== Saccharomyces cerevisiae MDV1 Mitochondrial division protein 1 ==

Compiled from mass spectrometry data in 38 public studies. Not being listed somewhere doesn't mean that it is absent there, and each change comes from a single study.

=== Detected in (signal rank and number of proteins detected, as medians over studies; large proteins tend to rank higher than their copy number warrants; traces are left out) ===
colonies; rank 1300 of 2500 (1 study)
cultured cells; rank 2000 of 3900 (23 studies, middle half 1900 to 2400)

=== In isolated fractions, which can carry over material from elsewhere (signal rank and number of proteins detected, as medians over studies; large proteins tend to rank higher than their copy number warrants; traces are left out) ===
cultured cells, mitochondria; rank 960 of 3500 (2 studies, 830 to 1100)

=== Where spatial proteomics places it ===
mitochondrion; yeast cells
nucleus (UniProt gives mitochondrion); yeast cells

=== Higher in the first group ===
Saccharomyces cerevisiae cells | ethanol vs glucose as carbon source, wild type | 4.6x (n=4)

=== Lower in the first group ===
Saccharomyces cerevisiae W303-derived yeast cells | pho81 deletion vs wild type, both under phosphate starvation | 1.7x (n=3)
Saccharomyces cerevisiae W303-derived yeast cells | atg13 pho81 double deletion vs wild type, both under phosphate starvation | 1.7x (n=3)
clarified lysate of Saccharomyces cerevisiae BY4742 cells from log-phase culture | desiccated and rehydrated soluble fraction vs total lysate | 1.8x (n=3)

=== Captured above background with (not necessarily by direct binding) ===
GFP-trap pull-downs from Saccharomyces cerevisiae W303 cells | Mcm4-GFP pull-down vs untagged control, both untreated | 2.7x (n=4)
streptavidin pull-downs from Saccharomyces cerevisiae cells overexpressing Pex3 under the TEF1 promoter, grown in YPAD with biotin | Pex3-TurboID pull-down vs control without TurboID, both with 100 µM biotin for 3 h | quantified only in Pex3-TurboID (n=3)
streptavidin pull-downs of desthiobiotin-labeled proteins from Saccharomyces cerevisiae cells | DestniID-Odc1 proximity labeling vs empty-vector control | 3.1x (n=3)
streptavidin pull-downs of biotinylated proteins from isolated mitochondria of Saccharomyces cerevisiae | intermembrane space APEX vs no APEX, wild type | quantified only in WT IMS-APEX (n=4)

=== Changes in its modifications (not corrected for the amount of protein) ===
S2 phosphorylation (P47025): Saccharomyces cerevisiae cells grown in synthetic dextrose complete medium | rapamycin for 1 h vs untreated, in npr1 deletion cells | 1.8x higher (n=3)
S2 phosphorylation (P47025): Saccharomyces cerevisiae wild-type cells grown in synthetic dextrose complete medium | nitrogen starvation vs exponential growth, wild type | 4.6x lower (n=6)
S29 phosphorylation (P47025): Saccharomyces cerevisiae cells grown in SD medium | 8 days of starvation vs exponential growth, both untreated | quantified only in day 8 untreated (n=3)
S557 phosphorylation (P47025): Saccharomyces cerevisiae wild-type cells grown in synthetic dextrose complete medium | nitrogen starvation vs exponential growth, wild type | 6x higher (n=6)